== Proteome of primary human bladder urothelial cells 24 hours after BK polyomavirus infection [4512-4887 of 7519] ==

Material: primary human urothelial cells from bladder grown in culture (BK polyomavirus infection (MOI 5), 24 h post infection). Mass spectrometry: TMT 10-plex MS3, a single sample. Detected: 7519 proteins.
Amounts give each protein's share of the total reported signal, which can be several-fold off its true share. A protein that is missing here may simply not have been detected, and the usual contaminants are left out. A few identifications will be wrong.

ZHX2 (Zinc fingers and homeoboxes protein 2): 47 ppm; TP53 (Cellular tumor antigen p53): 47 ppm; TIMELESS (Protein timeless homolog): 47 ppm; ARL8B (ADP-ribosylation factor-like protein 8B): 47 ppm; ATP5ME (ATP synthase F(0) complex subunit e, mitochondrial): 47 ppm; RPE (Ribulose-phosphate 3-epimerase): 47 ppm; COPS7A (COP9 signalosome complex subunit 7a): 47 ppm; ITPKB (Inositol-trisphosphate 3-kinase B): 47 ppm; NDUFAF7 (Protein arginine methyltransferase NDUFAF7, mitochondrial): 47 ppm; HERPUD2 (Homocysteine-responsive endoplasmic reticulum-resident ubiquitin-like domain member 2 protein): 47 ppm; ECT2 (Protein ECT2): 47 ppm; NCOA2 (Nuclear receptor coactivator 2): 47 ppm; FBXO6 (F-box only protein 6): 47 ppm; AGPAT3 (1-acyl-sn-glycerol-3-phosphate acyltransferase gamma): 47 ppm; SMARCB1 (SWI/SNF-related matrix-associated actin-dependent regulator of chromatin subfamily B member 1): 47 ppm; PFDN4 (Prefoldin subunit 4): 47 ppm; HECTD4 (Probable E3 ubiquitin-protein ligase HECTD4): 47 ppm; STX18 (Syntaxin-18): 47 ppm; UFC1 (Ubiquitin-fold modifier-conjugating enzyme 1): 47 ppm; C2CD2 (C2 domain-containing protein 2): 47 ppm; SSU72 (RNA polymerase II subunit A C-terminal domain phosphatase SSU72): 47 ppm; ZGPAT (Zinc finger CCCH-type with G patch domain-containing protein): 47 ppm; NUBP2 (Cytosolic Fe-S cluster assembly factor NUBP2): 47 ppm; RBM45 (RNA-binding protein 45): 47 ppm; EPS8 (Epidermal growth factor receptor kinase substrate 8): 47 ppm; GDF15 (Growth/differentiation factor 15): 47 ppm; TERF2 (Telomeric repeat-binding factor 2): 47 ppm.
MAIP1 (m-AAA protease-interacting protein 1, mitochondrial): 47 ppm; RRP9 (U3 small nucleolar RNA-interacting protein 2): 47 ppm; MKNK1 (MAP kinase-interacting serine/threonine-protein kinase 1): 47 ppm; SLIRP (SRA stem-loop-interacting RNA-binding protein, mitochondrial): 47 ppm; RAB35 (Ras-related protein Rab-35): 47 ppm; TONSL (Tonsoku-like protein): 47 ppm; FAM136A (Protein FAM136A): 47 ppm; MME (Neprilysin): 47 ppm; USP32 (Ubiquitin carboxyl-terminal hydrolase 32): 47 ppm; RAP2C (Ras-related protein Rap-2c): 47 ppm; ZNHIT2 (Zinc finger HIT domain-containing protein 2): 47 ppm; DNAJC1 (DnaJ homolog subfamily C member 1): 47 ppm; GDAP2 (Ganglioside-induced differentiation-associated protein 2): 47 ppm; DUSP12 (Dual specificity protein phosphatase 12): 47 ppm; ABHD12 (Lysophosphatidylserine lipase ABHD12): 47 ppm; SLC6A8 (Sodium- and chloride-dependent creatine transporter 1): 47 ppm; CDK9 (Cyclin-dependent kinase 9): 47 ppm; FOXK2 (Forkhead box protein K2): 47 ppm; DNTTIP1 (Deoxynucleotidyltransferase terminal-interacting protein 1): 47 ppm; PTRH1 (Peptidyl-tRNA hydrolase): 47 ppm; WDR47 (WD repeat-containing protein 47): 47 ppm; PRKCE (Protein kinase C epsilon type): 47 ppm; EURL (Protein EURL homolog): 47 ppm; HIF1AN (Hypoxia-inducible factor 1-alpha inhibitor): 47 ppm; HMGN3 (High mobility group nucleosome-binding domain-containing protein 3): 46 ppm; SNF8 (Vacuolar-sorting protein SNF8): 46 ppm; PJA2 (E3 ubiquitin-protein ligase Praja-2): 46 ppm.
TIMM17B (Mitochondrial import inner membrane translocase subunit Tim17-B): 46 ppm; TMEM11 (Transmembrane protein 11, mitochondrial): 46 ppm; OSGEP (tRNA N6-adenosine threonylcarbamoyltransferase): 46 ppm; LRIF1 (Ligand-dependent nuclear receptor-interacting factor 1): 46 ppm; LNPK (Endoplasmic reticulum junction formation protein lunapark): 46 ppm; NDE1 (Nuclear distribution protein nudE homolog 1): 46 ppm; CXXC1 (CXXC-type zinc finger protein 1): 46 ppm; FAHD2A (Oxaloacetate tautomerase FAHD2A, mitochondrial): 46 ppm; ANKIB1 (Ankyrin repeat and IBR domain-containing protein 1): 46 ppm; DCTPP1 (dCTP pyrophosphatase 1): 46 ppm; NAA30 (N-alpha-acetyltransferase 30): 46 ppm; COX7C (Cytochrome c oxidase subunit 7C, mitochondrial): 46 ppm; BPGM (Bisphosphoglycerate mutase): 46 ppm; PRCP (Lysosomal Pro-X carboxypeptidase): 46 ppm; TDRP (Testis development-related protein): 46 ppm; CLN5 (Bis(monoacylglycero)phosphate synthase CLN5): 46 ppm; ATP12A (Potassium-transporting ATPase alpha chain 2): 46 ppm; CD151 (CD151 antigen): 46 ppm; EML3 (Echinoderm microtubule-associated protein-like 3): 46 ppm; NT5DC2 (5'-nucleotidase domain-containing protein 2): 46 ppm; STK25 (Serine/threonine-protein kinase 25): 46 ppm; RMND1 (Required for meiotic nuclear division protein 1 homolog): 46 ppm; ZFP36L2 (mRNA decay activator protein ZFP36L2): 46 ppm; XXYLT1 (Xyloside xylosyltransferase 1): 46 ppm; MR1 (Major histocompatibility complex class I-related protein 1): 46 ppm; MAPK8 (Mitogen-activated protein kinase 8): 46 ppm; MRPL32 (Large ribosomal subunit protein bL32m): 46 ppm.
LCMT1 (Leucine carboxyl methyltransferase 1): 46 ppm; OCLN (Occludin): 46 ppm; QRSL1 (Glutamyl-tRNA(Gln) amidotransferase subunit A, mitochondrial): 46 ppm; PIGK (GPI-anchor transamidase): 46 ppm; KCTD15 (BTB/POZ domain-containing protein KCTD15): 46 ppm; PPP1R9A (Neurabin-1): 46 ppm; ARL2 (ADP-ribosylation factor-like protein 2): 46 ppm; MTMR14 (Phosphatidylinositol-3,5-bisphosphate 3-phosphatase MTMR14): 46 ppm; POLDIP2 (Polymerase delta-interacting protein 2): 46 ppm; ELOB (Elongin-B): 46 ppm; HINT2 (Adenosine 5'-monophosphoramidase HINT2): 46 ppm; RNPS1 (RNA-binding protein with serine-rich domain 1): 46 ppm; M6PR (Cation-dependent mannose-6-phosphate receptor): 46 ppm; TYW3 (tRNA wybutosine-synthesizing protein 3 homolog): 46 ppm; PEX5 (Peroxisomal targeting signal 1 receptor): 46 ppm; ARFGEF3 (Brefeldin A-inhibited guanine nucleotide-exchange protein 3): 46 ppm; TTPAL (Alpha-tocopherol transfer protein-like): 46 ppm; RPP40 (Ribonuclease P protein subunit p40): 46 ppm; CCNT2 (Cyclin-T2): 46 ppm; RPL35 (Large ribosomal subunit protein uL29): 46 ppm; SPC24 (Kinetochore protein Spc24): 46 ppm; SDE2 (Splicing regulator SDE2): 46 ppm; ZDHHC20 (Palmitoyltransferase ZDHHC20): 46 ppm; CPPED1 (Serine/threonine-protein phosphatase CPPED1): 46 ppm; BAG1 (BAG family molecular chaperone regulator 1): 46 ppm; TK1 (Thymidine kinase, cytosolic): 46 ppm; SPPL2A (Signal peptide peptidase-like 2A): 46 ppm.
ARK2N (Protein ARK2N): 46 ppm; PKLR (Pyruvate kinase PKLR): 46 ppm; PITPNC1 (Cytoplasmic phosphatidylinositol transfer protein 1): 46 ppm; GABPA (GA-binding protein alpha chain): 46 ppm; CDC42EP4 (Cdc42 effector protein 4): 46 ppm; ARL6IP4 (ADP-ribosylation factor-like protein 6-interacting protein 4): 46 ppm; PTPRE (Receptor-type tyrosine-protein phosphatase epsilon): 45 ppm; RAB20 (Ras-related protein Rab-20): 45 ppm; MTX2 (Metaxin-2): 45 ppm; PDE4DIP (Myomegalin): 45 ppm; STK11 (Serine/threonine-protein kinase STK11): 45 ppm; R3HCC1 (R3H and coiled-coil domain-containing protein 1): 45 ppm; SRA1 (Steroid receptor RNA activator 1): 45 ppm; NDUFB8 (NADH dehydrogenase [ubiquinone] 1 beta subcomplex subunit 8, mitochondrial): 45 ppm; ARMCX3 (Armadillo repeat-containing X-linked protein 3): 45 ppm; SDCBP (Syntenin-1): 45 ppm; NXT2 (NTF2-related export protein 2): 45 ppm; AKT1 (RAC-alpha serine/threonine-protein kinase): 45 ppm; NEBL (Nebulette): 45 ppm; IFT52 (Intraflagellar transport protein 52 homolog): 45 ppm; STARD10 (START domain-containing protein 10): 45 ppm; SNIP1 (Smad nuclear-interacting protein 1): 45 ppm; OGN (Mimecan): 45 ppm; LZTR1 (Leucine-zipper-like transcriptional regulator 1): 45 ppm; DHRS7B (Dehydrogenase/reductase SDR family member 7B): 45 ppm; GDPD3 (Lysophospholipase D GDPD3): 45 ppm; ZNF280D (Zinc finger protein 280D): 45 ppm.
HEXD (Hexosaminidase D): 45 ppm; PLA2G4B (Cytosolic phospholipase A2 beta): 45 ppm; TGFB1I1 (Transforming growth factor beta-1-induced transcript 1 protein): 45 ppm; EXOSC1 (Exosome complex component CSL4): 45 ppm; RMND5A (E3 ubiquitin-protein transferase RMND5A): 45 ppm; TRDMT1 (tRNA (cytosine(38)-C(5))-methyltransferase): 45 ppm; EXOSC5 (Exosome complex component RRP46): 45 ppm; ZNF148 (Zinc finger protein 148): 45 ppm; SYTL4 (Synaptotagmin-like protein 4): 45 ppm; DDX51 (ATP-dependent RNA helicase DDX51): 45 ppm; VPS13B (Intermembrane lipid transfer protein VPS13B): 45 ppm; FAM76B (Protein FAM76B): 45 ppm; ROBO1 (Roundabout homolog 1): 45 ppm; AAGAB (Alpha- and gamma-adaptin-binding protein p34): 45 ppm; BRAP (BRCA1-associated protein): 45 ppm; TRPT1 (tRNA 2'-phosphotransferase 1): 45 ppm; HDDC3 (Guanosine-3',5'-bis(diphosphate) 3'-pyrophosphohydrolase MESH1): 45 ppm; GNG5 (Guanine nucleotide-binding protein G(I)/G(S)/G(O) subunit gamma-5): 45 ppm; MELK (Maternal embryonic leucine zipper kinase): 45 ppm; CIR1 (Corepressor interacting with RBPJ 1): 45 ppm; NTPCR (Cancer-related nucleoside-triphosphatase): 45 ppm; PDPR (Pyruvate dehydrogenase phosphatase regulatory subunit, mitochondrial): 45 ppm; TELO2 (Telomere length regulation protein TEL2 homolog): 45 ppm; C2orf49 (Ashwin): 45 ppm; MGAT2 (Alpha-1,6-mannosyl-glycoprotein 2-beta-N-acetylglucosaminyltransferase): 45 ppm; HNMT (Histamine N-methyltransferase): 45 ppm; BTBD1 (BTB/POZ domain-containing protein 1): 45 ppm.
MPST (3-mercaptopyruvate sulfurtransferase): 45 ppm; BCAT2 (Branched-chain-amino-acid aminotransferase, mitochondrial): 45 ppm; CCDC134 (Coiled-coil domain-containing protein 134): 45 ppm; PI4K2B (Phosphatidylinositol 4-kinase type 2-beta): 45 ppm; GNAI1 (Guanine nucleotide-binding protein G(i) subunit alpha-1): 45 ppm; POLE3 (DNA polymerase epsilon subunit 3): 45 ppm; FBH1 (F-box DNA helicase 1): 45 ppm; PARVB (Beta-parvin): 45 ppm; FBXL18 (F-box/LRR-repeat protein 18): 45 ppm; MAGI3 (Membrane-associated guanylate kinase, WW and PDZ domain-containing protein 3): 45 ppm; SMYD3 (Histone-lysine N-methyltransferase SMYD3): 45 ppm; MAN1B1 (Endoplasmic reticulum mannosyl-oligosaccharide 1,2-alpha-mannosidase): 45 ppm; STX6 (Syntaxin-6): 44 ppm; GALNT6 (Polypeptide N-acetylgalactosaminyltransferase 6): 44 ppm; PRSS23 (Serine protease 23): 44 ppm; SELENOH (Selenoprotein H): 44 ppm; USF2 (Upstream stimulatory factor 2): 44 ppm; FAU (Ubiquitin-like protein FUBI): 44 ppm; SRC (Proto-oncogene tyrosine-protein kinase Src): 44 ppm; COX5A (Cytochrome c oxidase subunit 5A, mitochondrial): 44 ppm; LIMD1 (LIM domain-containing protein 1): 44 ppm; HSD17B7 (3-keto-steroid reductase/17-beta-hydroxysteroid dehydrogenase 7): 44 ppm; CLCC1 (Chloride channel CLIC-like protein 1): 44 ppm; NSD1 (Histone-lysine N-methyltransferase, H3 lysine-36 specific): 44 ppm; ISOC2 (Isochorismatase domain-containing protein 2): 44 ppm; EIF1 (Eukaryotic translation initiation factor 1): 44 ppm; TMEM230 (Transmembrane protein 230): 44 ppm.
AFAP1L1 (Actin filament-associated protein 1-like 1): 44 ppm; LPGAT1 (Acyl-CoA:lysophosphatidylglycerol acyltransferase 1): 44 ppm; SHARPIN (Sharpin): 44 ppm; HSDL1 (Inactive hydroxysteroid dehydrogenase-like protein 1): 44 ppm; SRGAP3 (SLIT-ROBO Rho GTPase-activating protein 3): 44 ppm; SNX13 (Sorting nexin-13): 44 ppm; FHIP2B (FHF complex subunit HOOK-interacting protein 2B): 44 ppm; LDAF1 (Lipid droplet assembly factor 1): 44 ppm; CISD2 (CDGSH iron-sulfur domain-containing protein 2): 44 ppm; POU2F1 (POU domain, class 2, transcription factor 1): 44 ppm; USP36 (Ubiquitin carboxyl-terminal hydrolase 36): 44 ppm; C1GALT1 (Glycoprotein-N-acetylgalactosamine 3-beta-galactosyltransferase 1): 44 ppm; MRPL16 (Large ribosomal subunit protein uL16m): 44 ppm; PPT1 (Palmitoyl-protein thioesterase 1): 44 ppm; NMRAL1 (NmrA-like family domain-containing protein 1): 44 ppm; RAB15 (Ras-related protein Rab-15): 44 ppm; UBAC1 (Ubiquitin-associated domain-containing protein 1): 44 ppm; TFCP2 (Alpha-globin transcription factor CP2): 44 ppm; GALK1 (Galactokinase): 44 ppm; MORF4L1 (Mortality factor 4-like protein 1): 44 ppm; GLRX5 (Glutaredoxin-related protein 5, mitochondrial): 44 ppm; KIF22 (Kinesin-like protein KIF22): 44 ppm; ATN1 (Atrophin-1): 44 ppm; GTPBP2 (GTP-binding protein 2): 44 ppm; TUBGCP4 (Gamma-tubulin complex component 4): 44 ppm; RASAL1 (RasGAP-activating-like protein 1): 44 ppm; CDC42EP1 (Cdc42 effector protein 1): 44 ppm.
RIPK2 (Receptor-interacting serine/threonine-protein kinase 2): 44 ppm; HDAC3 (Histone deacetylase 3): 44 ppm; LRCH4 (Leucine-rich repeat and calponin homology domain-containing protein 4): 44 ppm; MTURN (Maturin): 44 ppm; LYRM7 (Complex III assembly factor LYRM7): 44 ppm; LRRC20 (Leucine-rich repeat-containing protein 20): 44 ppm; MZT2B (Mitotic-spindle organizing protein 2B): 44 ppm; GAA (Lysosomal alpha-glucosidase): 44 ppm; RCC1L (RCC1-like G exchanging factor-like protein): 44 ppm; GLA (Alpha-galactosidase A): 44 ppm; FAM193A (Protein FAM193A): 43 ppm; TPP1 (Tripeptidyl-peptidase 1): 43 ppm; SRPX2 (Sushi repeat-containing protein SRPX2): 43 ppm; NOL7 (U3 small nucleolar RNA-associated protein NOL7): 43 ppm; RAB23 (Ras-related protein Rab-23): 43 ppm; OMA1 (Metalloendopeptidase OMA1, mitochondrial): 43 ppm; SRSF8 (Serine/arginine-rich splicing factor 8): 43 ppm; APTX (Aprataxin): 43 ppm; LSM2 (U6 snRNA-associated Sm-like protein LSm2): 43 ppm; EXOSC6 (Exosome complex component MTR3): 43 ppm; ETS1 (Protein C-ets-1): 43 ppm; KIAA1143 (Uncharacterized protein KIAA1143): 43 ppm; MARS2 (Methionine--tRNA ligase, mitochondrial): 43 ppm; DOCK4 (Dedicator of cytokinesis protein 4): 43 ppm; CTSA (Lysosomal protective protein): 43 ppm; HSPBP1 (Hsp70-binding protein 1): 43 ppm; CCPG1 (Cell cycle progression protein 1): 43 ppm.
PARS2 (Probable proline--tRNA ligase, mitochondrial): 43 ppm; FARS2 (Phenylalanine--tRNA ligase, mitochondrial): 43 ppm; RBMX2 (RNA-binding motif protein, X-linked 2): 43 ppm; VSNL1 (Visinin-like protein 1): 43 ppm; C9orf78 (Splicing factor C9orf78): 43 ppm; PIGO (GPI ethanolamine phosphate transferase 3, catalytic subunit): 43 ppm; C1orf198 (Uncharacterized protein C1orf198): 43 ppm; SMN1 (Survival motor neuron protein): 43 ppm; SOS1 (Son of sevenless homolog 1): 43 ppm; DTWD2 (tRNA-uridine aminocarboxypropyltransferase 2): 43 ppm; TUBGCP5 (Gamma-tubulin complex component 5): 43 ppm; RAB4B (Ras-related protein Rab-4B): 43 ppm; CDCA5 (Sororin): 43 ppm; ARAP2 (Arf-GAP with Rho-GAP domain, ANK repeat and PH domain-containing protein 2): 43 ppm; GSTT2 (Glutathione S-transferase theta-2): 43 ppm; TAF6 (Transcription initiation factor TFIID subunit 6): 43 ppm; CSTF1 (Cleavage stimulation factor subunit 1): 43 ppm; CNOT11 (CCR4-NOT transcription complex subunit 11): 43 ppm; SLC25A20 (Mitochondrial carnitine/acylcarnitine carrier protein): 43 ppm; TAF1 (Transcription initiation factor TFIID subunit 1): 43 ppm; BSDC1 (BSD domain-containing protein 1): 43 ppm; SORL1 (Sortilin-related receptor): 43 ppm; TP53RK (EKC/KEOPS complex subunit TP53RK): 43 ppm; GPX2 (Glutathione peroxidase 2): 43 ppm; SUFU (Suppressor of fused homolog): 43 ppm; BCAS1 (Breast carcinoma-amplified sequence 1): 43 ppm; KHDC4 (KH homology domain-containing protein 4): 43 ppm.
DCUN1D5 (DCN1-like protein 5): 43 ppm; SIRT2 (NAD-dependent protein deacetylase sirtuin-2): 43 ppm; RHOB (Rho-related GTP-binding protein RhoB): 43 ppm; RNASEH2A (Ribonuclease H2 subunit A): 43 ppm; ABCB8 (Mitochondrial potassium channel ATP-binding subunit): 43 ppm; GON4L (GON-4-like protein): 43 ppm; FGGY (FGGY carbohydrate kinase domain-containing protein): 43 ppm; GPD1 (Glycerol-3-phosphate dehydrogenase [NAD(+)], cytoplasmic): 43 ppm; TCEAL1 (Transcription elongation factor A protein-like 1): 43 ppm; NRIP1 (Nuclear receptor-interacting protein 1): 43 ppm; SMYD5 (Protein-lysine N-trimethyltransferase SMYD5): 43 ppm; RAD51C (DNA repair protein RAD51 homolog 3): 43 ppm; TAB2 (TGF-beta-activated kinase 1 and MAP3K7-binding protein 2): 43 ppm; TLK2 (Serine/threonine-protein kinase tousled-like 2): 43 ppm; IVNS1ABP (Influenza virus NS1A-binding protein): 43 ppm; CRBN (Protein cereblon): 42 ppm; RER1 (Protein RER1): 42 ppm; ZNF830 (Zinc finger protein 830): 42 ppm; CEP290 (Centrosomal protein of 290 kDa): 42 ppm; ZFYVE1 (Zinc finger FYVE domain-containing protein 1): 42 ppm; LDLRAP1 (Low density lipoprotein receptor adapter protein 1): 42 ppm; ZNF579 (Zinc finger protein 579): 42 ppm; CNPY4 (Protein canopy homolog 4): 42 ppm; ZNG1E (Zinc-regulated GTPase metalloprotein activator 1E): 42 ppm; BCS1L (Mitochondrial chaperone BCS1): 42 ppm; RPS19BP1 (Active regulator of SIRT1): 42 ppm; FYTTD1 (UAP56-interacting factor): 42 ppm.
DDX60L (Probable ATP-dependent RNA helicase DDX60-like): 42 ppm; CNKSR1 (Connector enhancer of kinase suppressor of ras 1): 42 ppm; UPF3A (Regulator of nonsense transcripts 3A): 42 ppm; SUMO2 (Small ubiquitin-related modifier 2): 42 ppm; GPX8 (Probable glutathione peroxidase 8): 42 ppm; SLC12A7 (Solute carrier family 12 member 7): 42 ppm; ZNF592 (Zinc finger protein 592): 42 ppm; EXTL3 (Exostosin-like 3): 42 ppm; PIGT (GPI-anchor transamidase component PIGT): 42 ppm; SNX15 (Sorting nexin-15): 42 ppm; P3H1 (Prolyl 3-hydroxylase 1): 42 ppm; TTC21B (Tetratricopeptide repeat protein 21B): 42 ppm; MRPL35 (Large ribosomal subunit protein bL35m): 42 ppm; LSM1 (U6 snRNA-associated Sm-like protein LSm1): 42 ppm; SLC15A4 (Solute carrier family 15 member 4): 42 ppm; LSM7 (U6 snRNA-associated Sm-like protein LSm7): 42 ppm; SMG5 (Nonsense-mediated mRNA decay factor SMG5): 42 ppm; SUMO1 (Small ubiquitin-related modifier 1): 42 ppm; COG8 (Conserved oligomeric Golgi complex subunit 8): 42 ppm; CBR4 (3-oxoacyl-[acyl-carrier-protein] reductase): 42 ppm; MTHFS (5-formyltetrahydrofolate cyclo-ligase): 42 ppm; CASZ1 (Zinc finger protein castor homolog 1): 42 ppm; BACC1 (BPTF-associated chromatin complex component 1): 42 ppm; SDC1 (Syndecan-1): 42 ppm; HLA-C (HLA class I histocompatibility antigen, C alpha chain): 42 ppm; MED25 (Mediator of RNA polymerase II transcription subunit 25): 42 ppm; CKAP2L (Cytoskeleton-associated protein 2-like): 42 ppm.
OXSM (3-oxoacyl-[acyl-carrier-protein] synthase, mitochondrial): 42 ppm; UBTD2 (Ubiquitin domain-containing protein 2): 42 ppm; MPG (DNA-3-methyladenine glycosylase): 42 ppm; CD59 (CD59 glycoprotein): 42 ppm; RAP2B (Ras-related protein Rap-2b): 42 ppm; MRPL4 (Large ribosomal subunit protein uL4m): 42 ppm; SORBS2 (Sorbin and SH3 domain-containing protein 2): 42 ppm; INTS10 (Integrator complex subunit 10): 42 ppm; DPP8 (Dipeptidyl peptidase 8): 42 ppm; SIAE (Sialate O-acetylesterase): 42 ppm; FRMD4B (FERM domain-containing protein 4B): 42 ppm; COQ6 (Ubiquinone biosynthesis monooxygenase COQ6, mitochondrial): 42 ppm; NEK1 (Serine/threonine-protein kinase Nek1): 42 ppm; EPHX2 (Bifunctional epoxide hydrolase 2): 42 ppm; MRC2 (C-type mannose receptor 2): 42 ppm; NME7 (Nucleoside diphosphate kinase homolog 7): 41 ppm; FHOD3 (FH1/FH2 domain-containing protein 3): 41 ppm; ZNF277 (Zinc finger protein 277): 41 ppm; KCTD3 (BTB/POZ domain-containing protein KCTD3): 41 ppm; FAM83A (Protein FAM83A): 41 ppm; TECPR2 (Tectonin beta-propeller repeat-containing protein 2): 41 ppm; SPIRE1 (Protein spire homolog 1): 41 ppm; BCKDHB (2-oxoisovalerate dehydrogenase subunit beta, mitochondrial): 41 ppm; RRP8 (Ribosomal RNA-processing protein 8): 41 ppm; CARD11 (Caspase recruitment domain-containing protein 11): 41 ppm; GNPTAB (N-acetylglucosamine-1-phosphotransferase subunits alpha/beta): 41 ppm; DHCR24 (Delta(24)-sterol reductase): 41 ppm.
ATG9A (Autophagy-related protein 9A): 41 ppm; PDK3 ([Pyruvate dehydrogenase (acetyl-transferring)] kinase isozyme 3, mitochondrial): 41 ppm; SORT1 (Sortilin): 41 ppm; BRD3 (Bromodomain-containing protein 3): 41 ppm; FZD6 (Frizzled-6): 41 ppm; NDUFS6 (NADH dehydrogenase [ubiquinone] iron-sulfur protein 6, mitochondrial): 41 ppm; RAB3IP (Rab-3A-interacting protein): 41 ppm; PCBD1 (Pterin-4-alpha-carbinolamine dehydratase): 41 ppm; AXIN1 (Axin-1): 41 ppm; SPICE1 (Spindle and centriole-associated protein 1): 41 ppm; BRIP1 (Fanconi anemia group J protein): 41 ppm; PTCD2 (Pentatricopeptide repeat-containing protein 2, mitochondrial): 41 ppm; CHDH (Choline dehydrogenase, mitochondrial): 41 ppm; NCOA5 (Nuclear receptor coactivator 5): 41 ppm; STK11IP (Serine/threonine-protein kinase 11-interacting protein): 41 ppm; HSD17B11 (Estradiol 17-beta-dehydrogenase 11): 41 ppm; CHMP3 (Charged multivesicular body protein 3): 41 ppm; HSPA13 (Heat shock 70 kDa protein 13): 41 ppm; ZMYND11 (Zinc finger MYND domain-containing protein 11): 41 ppm; TCF25 (Ribosome quality control complex subunit TCF25): 41 ppm; PIGG (GPI ethanolamine phosphate transferase 2, catalytic subunit): 41 ppm; GGA2 (ADP-ribosylation factor-binding protein GGA2): 41 ppm; ADCY6 (Adenylate cyclase type 6): 41 ppm; DHX35 (Probable ATP-dependent RNA helicase DHX35): 41 ppm; STARD13 (StAR-related lipid transfer protein 13): 41 ppm.